# Rars1 – Arginine--tRNA ligase, cytoplasmic in Rattus norvegicus

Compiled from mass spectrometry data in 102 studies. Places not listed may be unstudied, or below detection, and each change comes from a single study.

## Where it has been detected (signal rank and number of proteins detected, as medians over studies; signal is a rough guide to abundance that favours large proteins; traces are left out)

• INS-1 832/13 cells [rank 180 of 3200 (1 study)]
• INS-1 cells [rank 220 of 5000 (1 study)]
• heart primordium [rank 270 of 7200 (1 study)]
• neurointermediate lobe of pituitary [rank 290 of 7400 (2 studies, 240 to 340)]
• primitive heart tube [rank 300 of 7100 (1 study)]
• spermatids [rank 270 of 4200 (1 study)]
• spermatocytes [rank 290 of 4300 (1 study)]
• RCS cells [rank 270 of 3400 (1 study)]
• cardiomyocytes [rank 300 of 3500 (4 studies, 270 to 1400)]
• cardiac fibroblasts [rank 280 of 2800 (1 study)]
• NR8383 cells [rank 340 of 3700 (2 studies, 180 to 500)]
• NR8383 macrophages [rank 200 of 1300 (1 study)]
• INS-1E cells [rank 440 of 6300 (2 studies, 280 to 610)]
• thymus [rank 380 of 3800 (1 study)]
• Sertoli cells [rank 400 of 4400 (1 study)]
• cardiomyocyte-neuron co-culture [rank 300 of 2500 (1 study)]
• oligodendrocyte precursor cells [rank 360 of 3400 (1 study)]
• lateral septum [rank 410 of 3800 (1 study)]
• astrocytes [rank 320 of 2200 (2 studies, 300 to 340)]
• bone marrow mesenchymal stromal cells [rank 670 of 7300 (1 study)]
• cultured neuronal cells [rank 650 of 6300 (1 study)]
• frontal cortex [rank 640 of 5800 (2 studies, 540 to 750)]
• left atrium [rank 700 of 5600 (1 study)]
• C6 cells [rank 300 of 1100 (2 studies, 280 to 330)]
• right atrium [rank 710 of 5700 (1 study)]
• prostate [rank 600 of 3900 (1 study)]
• right ventricle [rank 730 of 5300 (1 study)]
• PC12 cells [rank 600 of 3600 (3 studies, 130 to 660)]
• left ventricle [rank 750 of 5400 (1 study)]
• cortical neurons [rank 600 of 3300 (2 studies, 510 to 680)]
• heart ventricle [rank 500 of 2100 (1 study)]
• medial prefrontal cortex [rank 760 of 4500 (1 study)]
• colon [rank 500 of 1800 (1 study)]
• lung [rank 900 of 5100 (3 studies, 790 to 1100)]
• cerebrospinal fluid [rank 400 of 990 (1 study)]
• spinal dorsal horn [rank 560 of 1700 (1 study)]
• testis [rank 740 of 3000 (4 studies, 660 to 1000)]
• plantaris muscle [rank 460 of 1100 (1 study)]
• ovary [rank 680 of 2400 (1 study)]
• submandibular gland [rank 960 of 4700 (1 study)]
• skeletal muscle [rank 720 of 2600 (2 studies, 590 to 850)]
• nucleus accumbens [rank 1100 of 5900 (2 studies, 960 to 1300)]
• biotube graft [rank 580 of 1600 (1 study)]
• hippocampus [rank 970 of 4400 (9 studies, middle half 920 to 1200)]
• heart [rank 940 of 4000 (11 studies, middle half 650 to 1100)]
• glomerulus [rank 1200 of 6200 (1 study)]
• medial amygdala [rank 1100 of 4500 (1 study)]
• spinal cord [rank 1200 of 5500 (4 studies, 600 to 1300)]
• liver [rank 940 of 3300 (13 studies, middle half 820 to 1200)]
• spleen [rank 850 of 2600 (1 study)]
• heart left ventricle [rank 980 of 3300 (4 studies, 510 to 1400)]
• kidney [rank 1100 of 4000 (6 studies, 950 to 1600)]
• kidney tubules [rank 1500 of 5900 (1 study)]
• muscle [rank 780 of 1400 (1 study)]
• trigeminal ganglion [rank 1500 of 4800 (1 study)]
• atrial cardiomyocytes [rank 1400 of 4400 (1 study)]
• cerebellum molecular layer [rank 1600 of 5100 (1 study)]
• primary hepatocytes [rank 1000 of 2200 (1 study)]
• cerebellar white matter [rank 1600 of 4900 (1 study)]
• brain [rank 1300 of 3200 (9 studies, middle half 880 to 1500)]
• neocortex [rank 1300 of 3300 (1 study)]
• ependymal cells [rank 790 of 1100 (1 study)]
• cochlea [rank 1200 of 2000 (1 study)]
• cerebral cortex [rank 1900 of 3900 (1 study)]

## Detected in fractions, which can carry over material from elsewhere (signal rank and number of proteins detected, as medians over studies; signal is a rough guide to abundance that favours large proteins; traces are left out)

• INS-1E cells, cytoplasm [rank 220 of 6800 (1 study)]
• PC12 cells, culture medium [rank 210 of 1900 (1 study)]
• cultured neurons, membranes [rank 280 of 2300 (1 study)]
• NR8383 cells, culture medium [rank 220 of 780 (1 study)]
• L6 myoblasts, membranes [rank 620 of 6200 (1 study)]
• cultured neuronal cells, culture medium [rank 430 of 2900 (1 study)]
• frontal cortex, synaptosomes [rank 700 of 6700 (1 study)]
• liver, microsomes [rank 1000 of 5400 (1 study)]
• INS-1E cells, membranes [rank 1600 of 9300 (1 study)]
• brain, synaptic vesicles [rank 950 of 3200 (1 study)]

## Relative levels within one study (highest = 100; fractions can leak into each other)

• testis 100, skeletal muscle 99, spleen 55, lung 54, down to heart 37
• fractions of INS-1E cells: cytoplasm 100, whole 26, membranes 8, nucleus 2

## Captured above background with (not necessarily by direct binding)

• biotinylated (+H2O2) vs non-activated (-H2O2) Cavβ2b-APEX2 pull-down [streptavidin pull-downs from adult rat cardiomyocytes expressing Cavβ2b-V5-APEX2, treated with biotin-phenol]: quantified only in with H2O2 (n=3)

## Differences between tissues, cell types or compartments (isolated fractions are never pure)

• defect callus with scaffold vs contralateral bone, diabetic rats, 21 days [femoral bone tissue of rats]: 1.4× lower (n=4)
• cytoplasm vs total lysate [Rattus norvegicus INS-1E cells]: 2.9× higher (n=3)
• membrane fraction vs total lysate [Rattus norvegicus INS-1E cells]: 3.8× lower (n=3)
• nucleus vs total lysate [Rattus norvegicus INS-1E cells]: 11× lower (n=3)
• skeletal muscle vs heart [Rattus norvegicus]: 3.1× higher (n=8, technical repeats)
• testis vs liver, both fresh frozen [Rattus norvegicus]: 1.5× higher (n=4)
• testis vs liver [Rattus norvegicus]: 1.6× higher (n=3)